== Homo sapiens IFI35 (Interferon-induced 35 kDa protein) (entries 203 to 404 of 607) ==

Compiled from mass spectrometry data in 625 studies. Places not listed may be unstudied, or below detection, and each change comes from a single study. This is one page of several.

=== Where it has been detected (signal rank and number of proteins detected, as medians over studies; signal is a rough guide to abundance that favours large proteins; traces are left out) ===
• CD4+ CAR-T cells; #2400 of 5100 (1 study)
• skeletal muscle myotubes; #2000 of 3600 (1 study)
• RS4;11 cells; #2500 of 5800 (1 study)
• cultured breast cell line; #2800 of 6900 (1 study)
• pancreatic ductal adenocarcinoma xenograft (Homo sapiens with Mus musculus); #1800 of 2800 (1 study)
• EBC-1 cells; #2300 of 5000 (2 studies, 1400 to 3300)
• HGEK-16 gingival keratinocytes (Homo sapiens with Aggregatibacter actinomycetemcomitans); #1900 of 3300 (1 study)
• Kasumi-1 cells; #2200 of 4300 (2 studies, 2100 to 2300)
• cardiac fibroblasts; #2100 of 3900 (1 study)
• blood platelets; #2000 of 3700 (2 studies, 1700 to 2400)
• primary hepatocytes; #2500 of 5400 (2 studies, 2300 to 2600)
• HBLAK cells; #1600 of 2400 (1 study)
• colon submucosa/wall; #1800 of 3000 (1 study)
• SK-BR-3 cells; #2500 of 5600 (1 study)
• KG-1 cells; #2600 of 6000 (1 study)
• CD34+ hematopoietic stem/progenitor cells; #2800 of 7000 (1 study)
• HaCaT cells (Homo sapiens with Human alphaherpesvirus 1); #2600 of 5800 (1 study)
• HCCLM3 cells; #2600 of 5800 (1 study)
• KG-1a cells; #2600 of 6000 (1 study)
• B cells; #2400 of 4900 (2 studies, 1600 to 3100)
• ovarian tumor; #2900 of 7300 (3 studies, 2400 to 2900)
• BT40 cells; #2300 of 4600 (1 study)
• cultured cancer cells; #3100 of 8300 (1 study)
• sputum; #1700 of 2600 (1 study)
• DKFZ-BT66 cells; #2600 of 5700 (1 study)
• NCH82 cells; #1700 of 2600 (1 study)
• HGEK-16 gingival keratinocytes (Homo sapiens with Aggregatibacter aphrophilus with Aggregatibacter actinomycetemcomitans); #2000 of 3300 (1 study)
• articular chondrocytes; #2900 of 7200 (1 study)
• SUM159PT cells; #2700 of 6000 (4 studies, 1300 to 3200)
• HGEK-16 gingival keratinocytes (Homo sapiens with Aggregatibacter aphrophilus); #2000 of 3300 (1 study)
• ACHN cells; #2000 of 3400 (1 study)
• placenta barrier model; #2900 of 7000 (1 study)
• OECM-1 cells; #2900 of 6700 (1 study)
• MRC-5 cells; #2700 of 5900 (1 study)
• Panc-1 cells; #2900 of 6600 (5 studies, 1600 to 3200)
• tumor pericytes; #2600 of 5600 (1 study)
• LP-1 cells; #3200 of 8100 (1 study)
• melanoma; #3100 of 7400 (2 studies, 2500 to 3600)
• OCI-AML5 cells; #2700 of 5900 (1 study)
• SW1463 cells; #3300 of 8600 (1 study)
• KM12SM cells; #2900 of 6700 (1 study)
• A431/CCKBR cells; #2100 of 3500 (1 study)
• colon mucosa; #2300 of 4200 (3 studies, 2000 to 2600)
• jejunal enteroids; #2900 of 6700 (1 study)
• NCI-H660 cells; #3500 of 9500 (1 study)
• transplanted colon organoids; #2500 of 4700 (1 study)
• high-grade glioma; #2500 of 4600 (1 study)
• Hs 766T cells; #1900 of 2700 (1 study)
• NCI-H1975 cells; #2700 of 5500 (2 studies, 1900 to 3400)
• skull; #2400 of 4200 (2 studies, 1700 to 3000)
• ML-2 cells; #2800 of 5800 (1 study)
• NALM-6 cells; #3300 of 8100 (1 study)
• colon; #2500 of 4600 (4 studies, 1100 to 2700)
• meibomian gland carcinoma cells; #2200 of 3800 (1 study)
• Hs 578T cells; #2700 of 5600 (2 studies, 1600 to 3800)
• internal thoracic artery endothelial cells; #2000 of 3000 (1 study)
• adrenal gland; #3000 of 6900 (2 studies, 2500 to 3600)
• urothelial tumor cells; #2200 of 3700 (1 study)
• Mono-Mac-6 cells; #2800 of 6000 (1 study)
• HT-29 cells; #3500 of 9100 (3 studies, 2400 to 5000)
• NCI-H2030 cells; #2900 of 6500 (2 studies, 2600 to 3300)
• DAOY cells; #2800 of 5900 (2 studies, 2700 to 2900)
• intermediate monocytes; #2400 of 4100 (1 study)
• dermal lymphatic endothelial cells; #2500 of 4600 (1 study)
• EOL-1 cells; #2800 of 5900 (1 study)
• ovarian clear cell carcinoma cells; #2900 of 6100 (1 study)
• intestinal organoid monolayers (Homo sapiens with microbial community); #3000 of 6300 (1 study)
• fibroblasts (Homo sapiens with Murine respirovirus); #3200 of 7300 (1 study)
• PC-3 cells; #3200 of 7200 (4 studies, 2100 to 4500)
• kidney; #2200 of 3400 (2 studies, 1700 to 2600)
• cytotrophoblast progenitor cells; #2000 of 2900 (1 study)
• hTERT RPE-1 cells; #3300 of 7800 (2 studies, 3200 to 3500)
• MOLM-13 cells; #3300 of 7600 (2 studies, 2700 to 3900)
• A549-hACE2 cells; #3100 of 6700 (1 study)
• SK-MEL-28 cells; #3900 of 11000 (1 study)
• hepatocytes; #2600 of 4800 (4 studies, 2200 to 3100)
• luminal progenitor cells; #2900 of 5800 (1 study)
• gastric cancer cell lines; #3300 of 7500 (1 study)
• Tig120 fibroblasts; #2200 of 3500 (1 study)
• diffuse intrinsic pontine glioma cells; #2200 of 3300 (1 study)
• enteroids; #3000 of 6300 (1 study)
• bone marrow mesenchymal stromal cells; #2700 of 4800 (2 studies, 2500 to 2900)
• endothelial cells; #2500 of 4300 (1 study)
• MRC-5 cells (Homo sapiens with Simian adenovirus Y25 with Severe acute respiratory syndrome coronavirus 2); #3000 of 5900 (1 study)
• coronary artery smooth muscle cells; #2400 of 3800 (1 study)
• KM12C cells; #3200 of 6800 (1 study)
• hepatocyte spheroids; #2300 of 3700 (1 study)
• ME-1 cells; #2900 of 5800 (1 study)
• aortic valve; #2400 of 3800 (1 study)
• A549-hACE2 cells (Homo sapiens with Severe acute respiratory syndrome coronavirus 2); #3200 of 6700 (1 study)
• rectal cancer; #2500 of 4000 (1 study)
• cancer cell lines; #3200 of 6900 (2 studies, 3100 to 3400)
• H4 neuroglioma cells; #2300 of 3500 (1 study)
• A375 cells; #3000 of 6000 (11 studies, middle half 2800 to 3200)
• iPSC-derived astrocytes; #3200 of 6800 (3 studies, 3100 to 4400)
• skin fibroblasts; #2800 of 5000 (4 studies, 2400 to 3100)
• nasal epithelium ALI culture; #2600 of 4300 (1 study)
• urothelial cells (Homo sapiens with BK polyomavirus); #3400 of 7500 (1 study)
• cervical squamous cell carcinoma cells; #3200 of 6300 (1 study)
• MFM223 and MDA-MB-231 cells; #3300 of 6900 (1 study)
• Jurkat cells; #3400 of 7500 (9 studies, middle half 1700 to 3800)
• colorectal adenoma; #2900 of 5200 (2 studies, 2500 to 3300)
• dermal fibroblasts; #3000 of 5700 (5 studies, 1300 to 3500)
• bone marrow mesenchymal progenitor cells; #2300 of 3500 (1 study)
• brain microvascular endothelial cells; #2900 of 5300 (3 studies, 2600 to 3800)
• femoral artery; #2400 of 3600 (1 study)
• K562 cells; #3400 of 7000 (16 studies, middle half 2500 to 3600)
• SK-N-BE(2) cells; #3500 of 7600 (1 study)
• fibroblasts; #3100 of 6000 (4 studies, 2600 to 3200)
• organotypic epidermis; #3300 of 6700 (1 study)
• LS1034 cells; #3600 of 7900 (1 study)
• carotid atherosclerotic plaque; #2700 of 4400 (1 study)
• GAMG cells; #3400 of 7000 (2 studies, 3100 to 3700)
• 1321N1 cells; #4200 of 11000 (1 study)
• U-87 MG cells; #3600 of 7900 (2 studies, 3000 to 4300)
• MM6 cells; #3100 of 5900 (1 study)
• UM-UC-3 cells; #2600 of 4100 (2 studies, 2000 to 3200)
• urothelial cells; #3500 of 7500 (1 study)
• pancreatic stroma; #3000 of 5300 (1 study)
• ileum; #2500 of 3500 (1 study)
• DU145 cells; #3300 of 6200 (2 studies, 3000 to 3600)
• GP2d cells; #3400 of 6700 (1 study)
• RPTEC/TERT1 cells; #2600 of 4000 (1 study)
• TEX cells; #3400 of 6800 (1 study)
• HFF-1 cells; #3600 of 7200 (2 studies, 3400 to 3700)
• astrocytes (Homo sapiens with Severe acute respiratory syndrome coronavirus 2); #3100 of 5600 (1 study)
• AC16 cells (Homo sapiens with Severe acute respiratory syndrome coronavirus 2); #2800 of 4400 (1 study)
• liver; #2900 of 4900 (13 studies, middle half 2300 to 3300)
• LS180 cells; #4400 of 11000 (1 study)
• astrocytes (Homo sapiens with Human immunodeficiency virus 1 with Severe acute respiratory syndrome coronavirus 2); #3200 of 5600 (1 study)
• HT-1080 cells; #3800 of 8200 (3 studies, 2600 to 4900)
• giant cell tumor of bone cells; #3600 of 7000 (1 study)
• MCF-7 cells; #3600 of 7000 (12 studies, middle half 2000 to 4600)
• LX-2 cells; #3600 of 7300 (2 studies, 3100 to 4100)
• breast; #3400 of 6600 (2 studies, 3300 to 3600)
• KYSE-270 cells; #3900 of 8300 (1 study)
• KM12L4a cells; #3200 of 5600 (1 study)
• MIA PaCa-2 cells; #3600 of 6800 (5 studies, 2000 to 5800)
• kidney endothelial cells; #4000 of 8500 (1 study)
• cultured adipocytes; #3300 of 6000 (1 study)
• memory T cells; #3200 of 5500 (1 study)
• subcutaneous adipose tissue; #3000 of 4800 (2 studies, 2400 to 3500)
• glioma stem cells; #4000 of 8500 (2 studies, 2800 to 5300)
• HFFF2 cells; #3600 of 6700 (1 study)
• tonsil; #3100 of 5000 (1 study)
• A1847 cells; #2900 of 4400 (1 study)
• T-ALL cells; #3800 of 7500 (1 study)
• WM239A cells; #3800 of 7200 (1 study)
• pancreas; #3500 of 6300 (2 studies, 3300 to 3700)
• acute myeloid leukemia cells; #2900 of 4300 (1 study)
• HFFF2 cells (Homo sapiens with Human betaherpesvirus 5); #3700 of 6800 (1 study)
• SEM cells; #4000 of 8100 (1 study)
• iPSC-derived endothelial cells; #3700 of 6700 (1 study)
• HEL92.1.7 cells; #3400 of 5800 (1 study)
• OVCAR-8 cells; #3600 of 6300 (2 studies, 2700 to 4400)
• UT-7 cells; #3500 of 5900 (1 study)
• PLB-985 cells; #3500 of 5900 (1 study)
• PL-21 cells; #3400 of 5700 (1 study)
• SW480 cells; #4100 of 8200 (4 studies, 3500 to 5300)
• brain; #3600 of 6300 (1 study)
• low-grade serous ovarian carcinoma cell lines; #3400 of 5500 (1 study)
• OPM-2 cells; #4100 of 8100 (1 study)
• HL-60 cells; #3400 of 5500 (2 studies, 2900 to 4000)
• MEG-01 cells; #4000 of 7300 (2 studies, 3800 to 4100)
• skin tumor; #3700 of 6500 (1 study)
• SKM-1 cells; #3600 of 6000 (1 study)
• astrocytes; #3500 of 5600 (1 study)
• KMS-34 cells; #3200 of 4700 (1 study)
• N/TERT keratinocytes; #3200 of 4700 (1 study)
• cardiac endothelial cells; #4300 of 8400 (1 study)
• bronchoalveolar lavage fluid; #3200 of 4600 (1 study)
• liver endothelial cells; #4400 of 8400 (1 study)
• myocardium; #3700 of 6000 (1 study)
• osteoblasts; #4000 of 7100 (1 study)
• liver spheroids; #3700 of 5900 (1 study)
• HEK293T cells; #4600 of 9000 (2 studies, 3100 to 6000)
• aortic endothelial cells; #4400 of 8600 (1 study)
• MEL202 R625G-DEG cells; #4300 of 7900 (1 study)
• exocrine pancreas; #4000 of 6700 (1 study)
• gingival fibroblasts (Homo sapiens with Human alphaherpesvirus 1); #3500 of 5200 (1 study)
• lung endothelial cells; #4500 of 8500 (1 study)
• pancreatic cancer cells; #4100 of 7000 (2 studies, 4000 to 4100)
• synovial membrane; #4100 of 7000 (1 study)
• Hep3B2.1-7 cells; #4000 of 6600 (1 study)
• NCI-H292 cells; #3800 of 6000 (1 study)
• HCT116 cells; #4300 of 7800 (7 studies, 3400 to 5400)
• A549-ACE2 cells (Homo sapiens with Severe acute respiratory syndrome coronavirus 2); #3700 of 5700 (1 study)
• SNU-C5 cells (Homo sapiens with Escherichia coli); #4700 of 9100 (1 study)
• A549-ACE2 cells (Homo sapiens with Severe acute respiratory syndrome-related coronavirus); #3700 of 5700 (1 study)
• A375R cells; #3700 of 5600 (1 study)
• SNU-C5 cells; #4400 of 8000 (1 study)
• HepG2 cells; #4400 of 7900 (6 studies, 3000 to 5900)
• craniopharyngioma; #3600 of 5300 (1 study)
• HUVEC; #4400 of 7500 (4 studies, 1200 to 4800)
• endothelial colony forming cells; #4600 of 8300 (1 study)
• MCF10A cells; #4300 of 7300 (4 studies, 2400 to 4700)
• DLD-1 cells; #4200 of 6800 (2 studies, 2200 to 6200)
• MD55A3 cells; #4400 of 7700 (1 study)
• pancreatic neuroendocrine neoplasm; #4200 of 7000 (1 study)
• prostate cancer organoids; #4300 of 7100 (1 study)
• IMR-90 cells; #4400 of 7500 (1 study)
• K029A cells; #4000 of 6300 (1 study)